Homo sapiens RBBP8 N-terminal-like protein (RBBP8NL)

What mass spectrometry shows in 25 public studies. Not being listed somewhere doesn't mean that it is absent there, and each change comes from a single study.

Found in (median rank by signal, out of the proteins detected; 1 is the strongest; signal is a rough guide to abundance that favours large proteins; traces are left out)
• trophectoderm-like cells | no. 3300 of 8600 (1 study)
• BeWo b30 cells | no. 2200 of 3400 (1 study)
• Caco-2 cells (Homo sapiens with Severe acute respiratory syndrome coronavirus 2) | no. 2600 of 4900 (1 study)
• BT-20 cells | no. 4000 of 8100 (1 study)
• SK-MEL-28 cells | no. 4800 of 11000 (1 study)
• VCaP cells | no. 4500 of 7100 (1 study)
• MCF7 cells | no. 4700 of 7600 (4 studies, 3200 to 5100)
• HT-29 cells | no. 5400 of 9400 (2 studies, 5100 to 5800)
• EBC-1 cells | no. 4800 of 7100 (1 study)
• SW1463 cells | no. 5600 of 8600 (1 study)
• MDA-MB-468 cells | no. 7100 of 11000 (1 study)

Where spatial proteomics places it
• nucleus | NCI-H1568 cells, NCI-H1975 cells, NCI-H2009 cells, NCI-H727 cells

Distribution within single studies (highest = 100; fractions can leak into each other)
• prostate cancer cell lines 100, upper aerodigestive tract cancer cell lines 26, large intestine cancer cell lines 20, urinary tract cancer cells 16, down to thyroid cancer cells 6
• SK-BR-3 cells 100, MCF7 cells 71, LCC2 cells 59, HCC70 cells 57, down to BT-549 cells 21
• MCF7 cells 100, T47D cells 91, HCC1419 cells 69, BT-20 cells 52, down to CAL-51 cells 25
• SUM185PE cells 100, HCC1599 cells 78, MDA-MB-453 cells 71, HCC1937 cells 56, down to BT-549 cells 28

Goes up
• gefitinib (48 h) vs untreated, both with control siRNA, in human A431 epidermoid carcinoma cells: 1.4x (n=3)
• co-culture with neural progenitor cells vs spheroids alone, in human MCF-7 breast cancer cells FACS-sorted from 3D spheroids: 1.7x (n=4)

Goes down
• radioresistant OE33R vs parental radiosensitive OE33P, in human OE33 oesophageal adenocarcinoma cells: 2x (n=4)
• 10-fold excess cysteine vs complete medium (24 h), in human SKBR3 cells: 1.6x (n=3)

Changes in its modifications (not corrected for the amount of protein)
• S145 phosphorylation (Q8NC74): MRTX1257 (72 h) vs DMSO, in human NCI-H358 lung cancer cells: 1.5x higher (n=4)
• S151 phosphorylation (Q8NC74): 10% serum (10 min) vs untreated, in human BT-474 cells: 1.6x higher (n=4)
• S196 phosphorylation (Q8NC74): 4 days vs 0 min of differentiation, in human pluripotent stem cells differentiating into cerebral organoids: 1.8x lower (n=4)
• S196 phosphorylation (Q8NC74): 8 days vs 0 min of differentiation, in human pluripotent stem cells differentiating into cerebral organoids: 2.4x lower (n=4)
• S250 phosphorylation (Q8NC74): MRTX1257 (24 h) vs DMSO, in human NCI-H358 lung cancer cells: 1.4x higher (n=4)
• S250 phosphorylation (Q8NC74): MRTX1257 (72 h) vs DMSO, in human SW837 colorectal cancer cells: 1.4x higher (n=4)
• S254 phosphorylation (Q8NC74): cisplatin for 24 h vs untreated, V5-CT45 cells, in human OVCAR5 ovarian cancer cells: 5.2x higher (n=4)
• S262 phosphorylation (Q8NC74): 10% serum (10 min) vs untreated, in human DLD-1 cells: 2x higher (n=4)
• S262 phosphorylation (Q8NC74): MRTX1257 (24 h) vs DMSO, in human NCI-H358 lung cancer cells: 2x higher (n=4)
• S466 phosphorylation (Q8NC74): 10% serum (10 min) vs untreated, in human HaCaT cells: 1.8x lower (n=4)
• S487 phosphorylation (Q8NC74): cisplatin for 24 h vs untreated, V5 control cells, in human OVCAR5 ovarian cancer cells: 2.3x higher (n=4)
• S487 phosphorylation (Q8NC74): cisplatin for 24 h vs untreated, V5-CT45 cells, in human OVCAR5 ovarian cancer cells: 2.2x higher (n=4)
• S645 phosphorylation (Q8NC74): MRTX1257 (72 h) vs DMSO, in human NCI-H358 lung cancer cells: 1.9x higher (n=4)
• T380 phosphorylation (Q8NC74): 10% serum (10 min) vs untreated, in human BT-474 cells: 14x higher (n=4)
• T472 phosphorylation (Q8NC74): 10% serum (10 min) vs untreated, in human HaCaT cells: 410x higher (n=4)